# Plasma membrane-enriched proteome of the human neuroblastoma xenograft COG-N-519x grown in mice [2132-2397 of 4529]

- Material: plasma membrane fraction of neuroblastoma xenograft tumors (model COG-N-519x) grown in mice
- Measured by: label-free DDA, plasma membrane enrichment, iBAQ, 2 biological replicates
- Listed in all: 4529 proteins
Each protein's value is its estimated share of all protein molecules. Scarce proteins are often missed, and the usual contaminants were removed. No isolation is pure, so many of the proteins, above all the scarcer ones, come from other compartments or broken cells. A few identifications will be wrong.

- FRG1 (Protein FRG1) [Q14331]: 27 ppm, usual location: nucleus and cajal body
- POLR2C (DNA-directed RNA polymerase II subunit RPB3) [P19387]: 27 ppm, usual location: nucleus
- MRS2 (Magnesium transporter MRS2 homolog, mitochondrial) [Q9HD23]: 27 ppm, usual location: mitochondrion
- CYFIP1 (Cytoplasmic FMR1-interacting protein 1) [Q7L576]: 27 ppm, usual location: cytoplasm and perinuclear region
- RNF121 (E3 ubiquitin ligase RNF121) [Q9H920]: 27 ppm, usual location: endoplasmic reticulum
- TRIAP1 (TP53-regulated inhibitor of apoptosis 1) [O43715]: 27 ppm, usual location: mitochondrion
- GPAT4 (Glycerol-3-phosphate acyltransferase 4) [Q86UL3]: 26 ppm, usual location: endoplasmic reticulum
- XPO7 (Exportin-7) [Q9UIA9]: 26 ppm, usual location: cytoplasm and nucleus
- LANCL2 (LanC-like protein 2) [Q9NS86]: 26 ppm, usual location: nucleus and cytoplasm
- CHMP2A (Charged multivesicular body protein 2a) [O43633]: 26 ppm, usual location: late endosome membrane and nucleus
- GFPT1 (Glutamine--fructose-6-phosphate aminotransferase [isomerizing] 1) [Q06210]: 26 ppm
- FKBP7 (Peptidyl-prolyl cis-trans isomerase FKBP7) [Q9Y680]: 26 ppm, usual location: endoplasmic reticulum
- PTGFRN (Prostaglandin F2 receptor negative regulator) [Q9P2B2]: 26 ppm, usual location: endoplasmic reticulum and Golgi
- EXOSC6 (Exosome complex component MTR3) [Q5RKV6]: 26 ppm, usual location: cytoplasm and nucleus
- HEATR6 (HEAT repeat-containing protein 6) [Q6AI08]: 26 ppm
- GMPS (GMP synthase [glutamine-hydrolyzing]) [P49915]: 26 ppm, usual location: cytoplasm and cytosol
- GOT1 (Aspartate aminotransferase, cytoplasmic) [P17174]: 26 ppm, usual location: cytoplasm
- POLD2 (DNA polymerase delta subunit 2) [P49005]: 26 ppm, usual location: nucleus
- YIPF5 (Protein YIPF5) [Q969M3]: 26 ppm, usual location: endoplasmic reticulum and Golgi
- PPP6R3 (Serine/threonine-protein phosphatase 6 regulatory subunit 3) [Q5H9R7]: 26 ppm, usual location: cytoplasm and nucleus
- ROBO2 (Roundabout homolog 2) [Q9HCK4]: 26 ppm, usual location: membrane
- BLOC1S2 (Biogenesis of lysosome-related organelles complex 1 subunit 2) [Q6QNY1]: 26 ppm, usual location: cytoplasm and cytoskeleton
- PLPP6 (Polyisoprenoid diphosphate/phosphate phosphohydrolase PLPP6) [Q8IY26]: 26 ppm, usual location: endoplasmic reticulum and nucleus
- RNASEH2C (Ribonuclease H2 subunit C) [Q8TDP1]: 26 ppm, usual location: nucleus
- PABPC4 (Polyadenylate-binding protein 4) [Q13310]: 26 ppm, usual location: cytoplasm
- PIN4 (Peptidyl-prolyl cis-trans isomerase NIMA-interacting 4) [Q9Y237]: 26 ppm, usual location: nucleus and nucleolus
- ZDHHC5 (Palmitoyltransferase ZDHHC5) [Q9C0B5]: 26 ppm, usual location: cell membrane and synapse
- CAMK2D (Calcium/calmodulin-dependent protein kinase type II subunit delta) [Q13557]: 26 ppm, usual location: cell membrane and sarcolemma
- TMEM65 (Transmembrane protein 65) [Q6PI78]: 26 ppm, usual location: cell membrane and mitochondrion
- EIF5B (Eukaryotic translation initiation factor 5B) [O60841]: 26 ppm, usual location: cytoplasm
- STK24 (Serine/threonine-protein kinase 24) [Q9Y6E0]: 26 ppm, usual location: cytoplasm and nucleus
- COPS7B (COP9 signalosome complex subunit 7b) [Q9H9Q2]: 26 ppm, usual location: cytoplasm and nucleus
- ATP6AP2 (Renin receptor) [O75787]: 26 ppm, usual location: endoplasmic reticulum and lysosome
- PDGFRB (Platelet-derived growth factor receptor beta) [P09619]: 26 ppm, usual location: cell membrane and cytoplasmic vesicle
- AHCYL1 (S-adenosylhomocysteine hydrolase-like protein 1) [O43865]: 26 ppm, usual location: endoplasmic reticulum and cytoplasm
- COMMD4 (COMM domain-containing protein 4) [Q9H0A8]: 26 ppm, usual location: cytoplasm and nucleus
- PPP4C (Serine/threonine-protein phosphatase 4 catalytic subunit) [P60510]: 26 ppm, usual location: cytoplasm and nucleus
- ATP9A (Probable phospholipid-transporting ATPase IIA) [O75110]: 26 ppm, usual location: early endosome membrane and recycling endosome membrane
- ALG10B/ALG10 (Dol-P-Glc:Glc(2)Man(9)GlcNAc(2)-PP-Dol alpha-1,2-glucosyltransferase) [Q5I7T1]: 26 ppm, usual location: endoplasmic reticulum
- HNRNPLL (Heterogeneous nuclear ribonucleoprotein L-like) [Q8WVV9]: 26 ppm
- PSME3IP1 (PSME3-interacting protein) [Q9GZU8]: 25 ppm, usual location: nucleus
- EXOSC9 (Exosome complex component RRP45) [Q06265]: 25 ppm, usual location: cytoplasm and nucleus
- STMN3 (Stathmin-3) [Q9NZ72]: 25 ppm, usual location: Golgi and cell projection
- DAZAP1 (DAZ-associated protein 1) [Q96EP5]: 25 ppm, usual location: cytoplasm and nucleus
- B4GALT4 (Beta-1,4-galactosyltransferase 4) [O60513]: 25 ppm, usual location: Golgi and secreted
- BAG2 (BAG family molecular chaperone regulator 2) [O95816]: 25 ppm
- NIT2 (Omega-amidase NIT2) [Q9NQR4]: 25 ppm, usual location: cytoplasm
- GFRA2 (GDNF family receptor alpha-2) [O00451]: 25 ppm, usual location: cell membrane
- DESI2 (Deubiquitinase DESI2) [Q9BSY9]: 25 ppm, usual location: cytoplasm
- SQLE (Squalene monooxygenase) [Q14534]: 25 ppm, usual location: microsome membrane and endoplasmic reticulum
- PPIF (Peptidyl-prolyl cis-trans isomerase F, mitochondrial) [P30405]: 25 ppm, usual location: mitochondrion
- KCTD5 (BTB/POZ domain-containing protein KCTD5) [Q9NXV2]: 25 ppm, usual location: cytoplasm and cytosol
- GRID1 (Glutamate receptor ionotropic, delta-1) [Q9ULK0]: 25 ppm, usual location: postsynaptic cell membrane
- OXA1L (Mitochondrial inner membrane protein OXA1L) [Q15070]: 25 ppm, usual location: mitochondrion
- TSFM (Elongation factor Ts, mitochondrial) [P43897]: 25 ppm, usual location: mitochondrion
- CUL5 (Cullin-5) [Q93034]: 25 ppm, usual location: nucleus
- ALDH7A1 (Alpha-aminoadipic semialdehyde dehydrogenase) [P49419]: 25 ppm, usual location: cytoplasm and cytosol
- NUP43 (Nucleoporin Nup43) [Q8NFH3]: 25 ppm, usual location: chromosome and centromere
- CDV3 (Protein CDV3 homolog) [Q9UKY7]: 25 ppm, usual location: cytoplasm
- RANBP6 (Ran-binding protein 6) [O60518]: 25 ppm, usual location: cytoplasm and nucleus
- ACACA (Acetyl-CoA carboxylase 1) [Q13085]: 25 ppm, usual location: cytoplasm and cytosol
- CXorf38 (Uncharacterized protein CXorf38) [Q8TB03]: 25 ppm
- UBA5 (Ubiquitin-like modifier-activating enzyme 5) [Q9GZZ9]: 25 ppm, usual location: cytoplasm and nucleus
- CIAO1 (Probable cytosolic iron-sulfur protein assembly protein CIAO1) [O76071]: 25 ppm, usual location: cytoplasm
- SBDS (Ribosome maturation protein SBDS) [Q9Y3A5]: 25 ppm, usual location: cytoplasm and nucleus
- NPR2 (Atrial natriuretic peptide receptor 2) [P20594]: 25 ppm, usual location: cell membrane
- POLN (DNA polymerase nu) [Q7Z5Q5]: 25 ppm, usual location: nucleus
- WDR45B (WD repeat domain phosphoinositide-interacting protein 3) [Q5MNZ6]: 25 ppm, usual location: preautophagosomal structure and lysosome
- GTF2F1 (General transcription factor IIF subunit 1) [P35269]: 25 ppm, usual location: nucleus
- ACAA2 (3-ketoacyl-CoA thiolase, mitochondrial) [P42765]: 25 ppm, usual location: mitochondrion
- DCXR (L-xylulose reductase) [Q7Z4W1]: 25 ppm, usual location: membrane
- SNRPA1 (U2 small nuclear ribonucleoprotein A') [P09661]: 25 ppm, usual location: nucleus
- CERS1 (Ceramide synthase 1) [P27544]: 25 ppm, usual location: endoplasmic reticulum
- VPS4B (Vacuolar protein sorting-associated protein 4B) [O75351]: 25 ppm, usual location: late endosome membrane
- NUP85 (Nuclear pore complex protein Nup85) [Q9BW27]: 25 ppm, usual location: nucleus and nuclear pore complex
- AARSD1 (Alanyl-tRNA editing protein Aarsd1) [Q9BTE6]: 25 ppm, usual location: cytoplasm
- FYCO1 (FYVE and coiled-coil domain-containing protein 1) [Q9BQS8]: 24 ppm, usual location: cytoplasmic vesicle and autophagosome
- COLGALT1 (Procollagen galactosyltransferase 1) [Q8NBJ5]: 24 ppm, usual location: endoplasmic reticulum
- KIF5C (Kinesin heavy chain isoform 5C) [O60282]: 24 ppm, usual location: cytoplasm and cytoskeleton
- CDC5L (Cell division cycle 5-like protein) [Q99459]: 24 ppm, usual location: nucleus and cytoplasm
- CTBP2 (C-terminal-binding protein 2) [P56545]: 24 ppm, usual location: nucleus and synapse
- COA6 (Cytochrome c oxidase assembly factor 6 homolog) [Q5JTJ3]: 24 ppm, usual location: mitochondrion
- PPP1CC (Serine/threonine-protein phosphatase PP1-gamma catalytic subunit) [P36873]: 24 ppm, usual location: cytoplasm and nucleus
- SLC6A11 (Sodium- and chloride-dependent GABA transporter 3) [P48066]: 24 ppm, usual location: cell membrane
- MRPL17 (Large ribosomal subunit protein bL17m) [Q9NRX2]: 24 ppm, usual location: mitochondrion
- EXOSC3 (Exosome complex component RRP40) [Q9NQT5]: 24 ppm, usual location: cytoplasm and nucleus
- PRKRA (Interferon-inducible double-stranded RNA-dependent protein kinase activator A) [O75569]: 24 ppm, usual location: cytoplasm and perinuclear region
- LANCL1 (Glutathione S-transferase LANCL1) [O43813]: 24 ppm, usual location: cytoplasm and cell membrane
- ADCYAP1R1 (Pituitary adenylate cyclase-activating polypeptide type I receptor) [P41586]: 24 ppm, usual location: cell membrane
- NUDT1 (Oxidized purine nucleoside triphosphate hydrolase) [P36639]: 24 ppm, usual location: cytoplasm and cytosol
- TXNRD1 (Thioredoxin reductase 1, cytoplasmic) [Q16881]: 24 ppm, usual location: cytoplasm and nucleus
- SLC25A15 (Mitochondrial ornithine transporter 1) [Q9Y619]: 24 ppm, usual location: mitochondrion
- GSPT1 (Eukaryotic peptide chain release factor GTP-binding subunit ERF3A) [P15170]: 24 ppm
- DCTN3 (Dynactin subunit 3) [O75935]: 24 ppm, usual location: cytoplasm and cytoskeleton
- MRPL14 (Large ribosomal subunit protein uL14m) [Q6P1L8]: 24 ppm, usual location: mitochondrion
- MLST8 (Target of rapamycin complex subunit LST8) [Q9BVC4]: 24 ppm, usual location: lysosome and cytoplasm
- ANXA1 (Annexin A1) [P04083]: 24 ppm, usual location: nucleus and cytoplasm
- SRSF10 (Serine/arginine-rich splicing factor 10) [O75494]: 24 ppm, usual location: nucleus and cytoplasm
- DCX (Neuronal migration protein doublecortin) [O43602]: 24 ppm, usual location: cytoplasm and cell projection
- ASNS (Asparagine synthetase [glutamine-hydrolyzing]) [P08243]: 24 ppm
- DCK (Deoxycytidine kinase) [P27707]: 24 ppm, usual location: nucleus
- PNN (Pinin) [Q9H307]: 24 ppm, usual location: nucleus and cell junction
- MRPL38 (Large ribosomal subunit protein mL38) [Q96DV4]: 24 ppm, usual location: mitochondrion
- TARS1 (Threonine--tRNA ligase 1, cytoplasmic) [P26639]: 24 ppm, usual location: cytoplasm
- BCAP29 (B-cell receptor-associated protein 29) [Q9UHQ4]: 24 ppm, usual location: endoplasmic reticulum
- ABI2 (Abl interactor 2) [Q9NYB9]: 24 ppm, usual location: cytoplasm and nucleus
- SLC19A2 (Thiamine transporter 1) [O60779]: 24 ppm, usual location: cell membrane
- CNST (Consortin) [Q6PJW8]: 24 ppm, usual location: cell membrane and Golgi
- SCO2 (Protein SCO2 homolog, mitochondrial) [O43819]: 24 ppm, usual location: mitochondrion
- ZC3HC1 (Zinc finger C3HC-type protein 1) [Q86WB0]: 24 ppm, usual location: nucleus
- UNC45A (Protein unc-45 homolog A) [Q9H3U1]: 24 ppm, usual location: cytoplasm and perinuclear region
- LONP1 (Lon protease homolog, mitochondrial) [P36776]: 24 ppm, usual location: mitochondrion
- EPB42 (Protein 4.2) [P16452]: 24 ppm, usual location: cell membrane and cytoplasm
- CRB2 (Protein crumbs homolog 2) [Q5IJ48]: 23 ppm, usual location: apical cell membrane and cytoplasm
- ALG1 (Chitobiosyldiphosphodolichol beta-mannosyltransferase) [Q9BT22]: 23 ppm, usual location: endoplasmic reticulum
- ZDHHC17 (Palmitoyltransferase ZDHHC17) [Q8IUH5]: 23 ppm, usual location: Golgi and cytoplasmic vesicle membrane
- NUP98 (Nuclear pore complex protein Nup98-Nup96) [P52948]: 23 ppm, usual location: nucleus and nuclear pore complex
- CTSB (Cathepsin B) [P07858]: 23 ppm, usual location: lysosome and melanosome
- CENPV (Centromere protein V) [Q7Z7K6]: 23 ppm, usual location: chromosome and centromere
- DNASE1L1 (Deoxyribonuclease-1-like 1) [P49184]: 23 ppm, usual location: endoplasmic reticulum
- CHCHD5 (Coiled-coil-helix-coiled-coil-helix domain-containing protein 5) [Q9BSY4]: 23 ppm, usual location: mitochondrion
- MCTS1 (Malignant T-cell-amplified sequence 1) [Q9ULC4]: 23 ppm, usual location: cytoplasm
- MYO1C (Unconventional myosin-Ic) [O00159]: 23 ppm, usual location: cytoplasm and nucleus
- GYG1 (Glycogenin-1) [P46976]: 23 ppm, usual location: cytoplasm and nucleus
- TMEM209 (Transmembrane protein 209) [Q96SK2]: 23 ppm, usual location: membrane and nucleus
- ETFB (Electron transfer flavoprotein subunit beta) [P38117]: 23 ppm, usual location: mitochondrion
- FAM118B (Protein FAM118B) [Q9BPY3]: 23 ppm, usual location: nucleus and cajal body
- RNASEH2A (Ribonuclease H2 subunit A) [O75792]: 23 ppm, usual location: nucleus
- LASP1 (LIM and SH3 domain protein 1) [Q14847]: 23 ppm, usual location: cytoplasm and cell cortex
- PPP3CA (Protein phosphatase 3 catalytic subunit alpha) [Q08209]: 23 ppm, usual location: cytoplasm and cell membrane
- STK39 (STE20/SPS1-related proline-alanine-rich protein kinase) [Q9UEW8]: 23 ppm, usual location: cytoplasm and nucleus
- EIF2B5 (Translation initiation factor eIF2B subunit epsilon) [Q13144]: 23 ppm, usual location: cytoplasm and cytosol
- CADM4 (Cell adhesion molecule 4) [Q8NFZ8]: 23 ppm, usual location: membrane
- CYBB (NADPH oxidase 2) [P04839]: 23 ppm, usual location: cell membrane
- SLC4A2 (Anion exchange protein 2) [P04920]: 23 ppm, usual location: apical cell membrane and basolateral cell membrane
- DPP3 (Dipeptidyl peptidase 3) [Q9NY33]: 23 ppm, usual location: cytoplasm and cytosol
- CBFB (Core-binding factor subunit beta) [Q13951]: 23 ppm, usual location: nucleus
- DYNC1LI1 (Cytoplasmic dynein 1 light intermediate chain 1) [Q9Y6G9]: 23 ppm, usual location: cytoplasm and chromosome
- DLD (Dihydrolipoyl dehydrogenase, mitochondrial) [P09622]: 23 ppm, usual location: mitochondrion and nucleus
- HIGD2A (HIG1 domain family member 2A, mitochondrial) [Q9BW72]: 23 ppm, usual location: mitochondrion
- SLC35G2 (Solute carrier family 35 member G2) [Q8TBE7]: 23 ppm, usual location: cell membrane and cytoplasmic vesicle
- ARHGEF7 (Rho guanine nucleotide exchange factor 7) [Q14155]: 23 ppm, usual location: cell junction and focal adhesion
- SF1 (Splicing factor 1) [Q15637]: 23 ppm, usual location: nucleus
- HMOX1 (Heme oxygenase 1) [P09601]: 23 ppm, usual location: endoplasmic reticulum
- FAM219A (Protein FAM219A) [Q8IW50]: 23 ppm
- ACAT1 (Acetyl-CoA acetyltransferase, mitochondrial) [P24752]: 23 ppm, usual location: mitochondrion
- DAGLB (Diacylglycerol lipase-beta) [Q8NCG7]: 23 ppm, usual location: cell membrane
- CHST14 (Carbohydrate sulfotransferase 14) [Q8NCH0]: 23 ppm, usual location: Golgi
- ARMC10 (Armadillo repeat-containing protein 10) [Q8N2F6]: 23 ppm, usual location: endoplasmic reticulum and mitochondrion
- MRPS6 (Small ribosomal subunit protein bS6m) [P82932]: 23 ppm, usual location: mitochondrion
- SEPHS1 (Selenide, water dikinase 1) [P49903]: 23 ppm, usual location: cell membrane and nucleus
- STAU1 (Double-stranded RNA-binding protein Staufen homolog 1) [O95793]: 23 ppm, usual location: cytoplasm and rough endoplasmic reticulum
- PTP4A1 (Protein tyrosine phosphatase type IVA 1) [Q93096]: 23 ppm, usual location: cell membrane and early endosome
- UQCC4 (Ubiquinol-cytochrome c reductase complex assembly factor 4) [Q4G0I0]: 23 ppm, usual location: mitochondrion
- PDF (Peptide deformylase, mitochondrial) [Q9HBH1]: 23 ppm, usual location: mitochondrion
- SEC24C (Protein transport protein Sec24C) [P53992]: 23 ppm, usual location: cytoplasmic vesicle and copii-coated vesicle membrane
- SRP54 (Signal recognition particle subunit SRP54) [P61011]: 23 ppm, usual location: nucleus and cytoplasm
- IQGAP1 (Ras GTPase-activating-like protein IQGAP1) [P46940]: 23 ppm, usual location: cell membrane and nucleus
- DES (Desmin) [P17661]: 23 ppm, usual location: cytoplasm and myofibril
- BORCS6 (BLOC-1-related complex subunit 6) [Q96GS4]: 23 ppm, usual location: lysosome
- SLC44A2 (Choline transporter-like protein 2) [Q8IWA5]: 22 ppm, usual location: cell membrane and mitochondrion
- PREPL (Prolyl endopeptidase-like) [Q4J6C6]: 22 ppm, usual location: cytoplasm and cytosol
- MBOAT7 (Membrane-bound acylglycerophosphatidylinositol O-acyltransferase MBOAT7) [Q96N66]: 22 ppm, usual location: endoplasmic reticulum
- MRPL9 (Large ribosomal subunit protein bL9m) [Q9BYD2]: 22 ppm, usual location: mitochondrion
- FAM177A1 (Protein FAM177A1) [Q8N128]: 22 ppm
- RAB23 (Ras-related protein Rab-23) [Q9ULC3]: 22 ppm, usual location: cell membrane and cytoplasm
- LSM6 (U6 snRNA-associated Sm-like protein LSm6) [P62312]: 22 ppm, usual location: cytoplasm and nucleus
- HNRNPH3 (Heterogeneous nuclear ribonucleoprotein H3) [P31942]: 22 ppm, usual location: nucleus
- MCM5 (DNA replication licensing factor MCM5) [P33992]: 22 ppm, usual location: nucleus and chromosome
- BAG5 (BAG family molecular chaperone regulator 5) [Q9UL15]: 22 ppm
- EIF4G2 (Eukaryotic translation initiation factor 4 gamma 2) [P78344]: 22 ppm
- FUBP1 (Far upstream element-binding protein 1) [Q96AE4]: 22 ppm, usual location: nucleus
- ACBD3 (Golgi resident protein GCP60) [Q9H3P7]: 22 ppm, usual location: Golgi and mitochondrion
- HEATR3 (HEAT repeat-containing protein 3) [Q7Z4Q2]: 22 ppm
- PRRT2 (Proline-rich transmembrane protein 2) [Q7Z6L0]: 22 ppm, usual location: cell membrane and presynaptic cell membrane
- TMEM237 (Transmembrane protein 237) [Q96Q45]: 22 ppm, usual location: membrane and cell projection
- MRPL3 (Large ribosomal subunit protein uL3m) [P09001]: 22 ppm, usual location: mitochondrion
- ADRM1 (Proteasomal ubiquitin receptor ADRM1) [Q16186]: 22 ppm, usual location: cytoplasm and nucleus
- MRPL28 (Large ribosomal subunit protein bL28m) [Q13084]: 22 ppm, usual location: mitochondrion
- MRPL15 (Large ribosomal subunit protein uL15m) [Q9P015]: 22 ppm, usual location: mitochondrion
- EPHB3 (Ephrin type-B receptor 3) [P54753]: 22 ppm, usual location: cell membrane and cell projection
- TIMM21 (Mitochondrial import inner membrane translocase subunit Tim21) [Q9BVV7]: 22 ppm, usual location: mitochondrion
- DUSP12 (Dual specificity protein phosphatase 12) [Q9UNI6]: 22 ppm, usual location: nucleus and cytoplasm
- ECSIT (Evolutionarily conserved signaling intermediate in Toll pathway, mitochondrial) [Q9BQ95]: 22 ppm, usual location: cytoplasm and nucleus
- LIX1L (LIX1-like protein) [Q8IVB5]: 22 ppm
- MRPL1 (Large ribosomal subunit protein uL1m) [Q9BYD6]: 22 ppm, usual location: mitochondrion
- CORO7 (Coronin-7) [P57737]: 22 ppm, usual location: Golgi and cytoplasmic vesicle
- NAA10 (N-alpha-acetyltransferase 10) [P41227]: 22 ppm, usual location: cytoplasm and nucleus
- TRAPPC5 (Trafficking protein particle complex subunit 5) [Q8IUR0]: 22 ppm, usual location: Golgi and endoplasmic reticulum
- C2CD2L (Phospholipid transfer protein C2CD2L) [O14523]: 21 ppm, usual location: endoplasmic reticulum and cell membrane
- CLINT1 (Clathrin interactor 1) [Q14677]: 21 ppm, usual location: cytoplasm and perinuclear region
- ALCAM (CD166 antigen) [Q13740]: 21 ppm, usual location: cell membrane and cell projection
- LCP1 (Plastin-2) [P13796]: 21 ppm, usual location: cytoplasm and cytoskeleton
- SUCLA2 (Succinate--CoA ligase [ADP-forming] subunit beta, mitochondrial) [Q9P2R7]: 21 ppm, usual location: mitochondrion
- ARMC1 (Armadillo repeat-containing protein 1) [Q9NVT9]: 21 ppm, usual location: cytoplasm and mitochondrion
- MAN1A2 (Mannosyl-oligosaccharide 1,2-alpha-mannosidase IB) [O60476]: 21 ppm, usual location: Golgi
- PPP6C (Serine/threonine-protein phosphatase 6 catalytic subunit) [O00743]: 21 ppm, usual location: mitochondrion and cytoplasm
- ABHD16A (Phosphatidylserine lipase ABHD16A) [O95870]: 21 ppm, usual location: membrane
- PRKCD (Protein kinase C delta type) [Q05655]: 21 ppm, usual location: cytoplasm and perinuclear region
- DOCK7 (Dedicator of cytokinesis protein 7) [Q96N67]: 21 ppm, usual location: cell projection and axon
- MMP15 (Matrix metalloproteinase-15) [P51511]: 21 ppm, usual location: membrane
- CNOT1 (CCR4-NOT transcription complex subunit 1) [A5YKK6]: 21 ppm, usual location: cytoplasm and p-body
- STAM (Signal transducing adapter molecule 1) [Q92783]: 21 ppm, usual location: cytoplasm and early endosome membrane
- PIGT (GPI-anchor transamidase component PIGT) [Q969N2]: 21 ppm, usual location: endoplasmic reticulum
- DNAJC7 (DnaJ homolog subfamily C member 7) [Q99615]: 21 ppm, usual location: cytoplasm and nucleus
- ABCC5 (ATP-binding cassette sub-family C member 5) [O15440]: 21 ppm, usual location: basolateral cell membrane and Golgi
- CHMP2B (Charged multivesicular body protein 2b) [Q9UQN3]: 21 ppm, usual location: cytoplasm and cytosol
- IPO4 (Importin-4) [Q8TEX9]: 21 ppm, usual location: cytoplasm and nucleus
- UQCC1 (Ubiquinol-cytochrome c reductase complex assembly factor 1) [Q9NVA1]: 21 ppm, usual location: mitochondrion and cytoplasmic vesicle
- NCAM2 (Neural cell adhesion molecule 2) [O15394]: 21 ppm, usual location: cell membrane
- C2CD5 (C2 domain-containing protein 5) [Q86YS7]: 21 ppm, usual location: cytoplasmic vesicle membrane and cytoplasm
- USP10 (Ubiquitin carboxyl-terminal hydrolase 10) [Q14694]: 21 ppm, usual location: cytoplasm and nucleus
- RPRD1B (Regulation of nuclear pre-mRNA domain-containing protein 1B) [Q9NQG5]: 21 ppm, usual location: nucleus
- PDIA5 (Protein disulfide-isomerase A5) [Q14554]: 21 ppm, usual location: endoplasmic reticulum
- DDX18 (ATP-dependent RNA helicase DDX18) [Q9NVP1]: 21 ppm, usual location: nucleus and nucleolus
- EWSR1 (RNA-binding protein EWS) [Q01844]: 21 ppm, usual location: nucleus and cytoplasm
- STARD3NL (STARD3 N-terminal-like protein) [O95772]: 21 ppm, usual location: late endosome membrane
- CMTM6 (CKLF-like MARVEL transmembrane domain-containing protein 6) [Q9NX76]: 21 ppm, usual location: cell membrane and early endosome membrane
- ELOVL1 (Very long chain fatty acid elongase 1) [Q9BW60]: 21 ppm, usual location: endoplasmic reticulum
- SLC41A3 (Solute carrier family 41 member 3) [Q96GZ6]: 21 ppm, usual location: mitochondrion
- SCAF4 (SR-related and CTD-associated factor 4) [O95104]: 21 ppm, usual location: nucleus
- IDH3G (Isocitrate dehydrogenase [NAD] subunit gamma, mitochondrial) [P51553]: 21 ppm, usual location: mitochondrion
- IGSF8 (Immunoglobulin superfamily member 8) [Q969P0]: 21 ppm, usual location: cell membrane
- CERS6 (Ceramide synthase 6) [Q6ZMG9]: 20 ppm, usual location: endoplasmic reticulum
- ASF1A (Histone chaperone ASF1A) [Q9Y294]: 20 ppm, usual location: nucleus and chromosome
- FAM234B (Protein FAM234B) [A2RU67]: 20 ppm, usual location: membrane and Golgi
- MRPL47 (Large ribosomal subunit protein uL29m) [Q9HD33]: 20 ppm, usual location: mitochondrion
- MPV17L2 (Mpv17-like protein 2) [Q567V2]: 20 ppm, usual location: membrane and mitochondrion
- PDZRN3 (E3 ubiquitin-protein ligase PDZRN3) [Q9UPQ7]: 20 ppm, usual location: synapse and cytoplasm
- MGAT2 (Alpha-1,6-mannosyl-glycoprotein 2-beta-N-acetylglucosaminyltransferase) [Q10469]: 20 ppm, usual location: Golgi
- ZFPL1 (Zinc finger protein-like 1) [O95159]: 20 ppm, usual location: Golgi
- UBE2T (Ubiquitin-conjugating enzyme E2 T) [Q9NPD8]: 20 ppm, usual location: nucleus
- CAMK4 (Calcium/calmodulin-dependent protein kinase type IV) [Q16566]: 20 ppm, usual location: cytoplasm and nucleus
- TMEM230 (Transmembrane protein 230) [Q96A57]: 20 ppm, usual location: membrane and Golgi
- SNRPB2 (U2 small nuclear ribonucleoprotein B'') [P08579]: 20 ppm, usual location: nucleus
- SRSF9 (Serine/arginine-rich splicing factor 9) [Q13242]: 20 ppm, usual location: nucleus
- LYAR (Cell growth-regulating nucleolar protein) [Q9NX58]: 20 ppm, usual location: nucleus and nucleolus
- PGP (Glycerol-3-phosphate phosphatase) [A6NDG6]: 20 ppm
- EIF4B (Eukaryotic translation initiation factor 4B) [P23588]: 20 ppm
- RAB4A (Ras-related protein Rab-4A) [P20338]: 20 ppm, usual location: membrane and cytoplasm
- PAM (Peptidyl-glycine alpha-amidating monooxygenase) [P19021]: 20 ppm, usual location: cytoplasmic vesicle and secretory vesicle membrane
- SRPK1 (SRSF protein kinase 1) [Q96SB4]: 20 ppm, usual location: cytoplasm and nucleus
- RANBP2 (E3 SUMO-protein ligase RanBP2) [P49792]: 20 ppm, usual location: nucleus and nuclear pore complex
- SCN3B (Sodium channel regulatory subunit beta-3) [Q9NY72]: 20 ppm, usual location: cell membrane
- FLYWCH2 (FLYWCH family member 2) [Q96CP2]: 20 ppm
- NUBP2 (Cytosolic Fe-S cluster assembly factor NUBP2) [Q9Y5Y2]: 20 ppm, usual location: nucleus and cytoplasm
- CERK (Ceramide kinase) [Q8TCT0]: 20 ppm, usual location: cytoplasm and cell membrane
- SYT5 (Synaptotagmin-5) [O00445]: 20 ppm, usual location: cytoplasmic vesicle and secretory vesicle
- ABHD14B (Putative protein-lysine deacylase ABHD14B) [Q96IU4]: 20 ppm, usual location: cytoplasm and nucleus
- MYH14 (Myosin-14) [Q7Z406]: 20 ppm
- ZCCHC3 (Zinc finger CCHC domain-containing protein 3) [Q9NUD5]: 20 ppm, usual location: cytoplasm
- HK2 (Hexokinase-2) [P52789]: 20 ppm, usual location: mitochondrion and cytoplasm
- DNAJC30 (DnaJ homolog subfamily C member 30, mitochondrial) [Q96LL9]: 20 ppm, usual location: mitochondrion
- RDX (Radixin) [P35241]: 20 ppm, usual location: cell membrane and cytoplasm
- COG8 (Conserved oligomeric Golgi complex subunit 8) [Q96MW5]: 20 ppm, usual location: Golgi
- CLASP1 (CLIP-associating protein 1) [Q7Z460]: 20 ppm, usual location: cytoplasm and cytoskeleton
- FAHD1 (Oxaloacetate tautomerase FAHD1, mitochondrial) [Q6P587]: 20 ppm, usual location: mitochondrion and cytoplasm
- EIF4EBP1 (Eukaryotic translation initiation factor 4E-binding protein 1) [Q13541]: 20 ppm, usual location: cytoplasm and nucleus
- UBAC2 (Ubiquitin-associated domain-containing protein 2) [Q8NBM4]: 20 ppm, usual location: endoplasmic reticulum
- LAP3 (Cytosol aminopeptidase) [P28838]: 20 ppm, usual location: cytoplasm
- MBOAT2 (Membrane-bound glycerophospholipid O-acyltransferase 2) [Q6ZWT7]: 20 ppm, usual location: endoplasmic reticulum
- ZDHHC7 (Palmitoyltransferase ZDHHC7) [Q9NXF8]: 20 ppm, usual location: Golgi
- NRBP1 (Nuclear receptor-binding protein) [Q9UHY1]: 20 ppm, usual location: cytoplasm and cell cortex
- HADH (Hydroxyacyl-coenzyme A dehydrogenase, mitochondrial) [Q16836]: 20 ppm, usual location: mitochondrion
- GNA14 (Guanine nucleotide-binding protein subunit alpha-14) [O95837]: 20 ppm
- ZBTB14 (Zinc finger and BTB domain-containing protein 14) [O43829]: 19 ppm, usual location: nucleus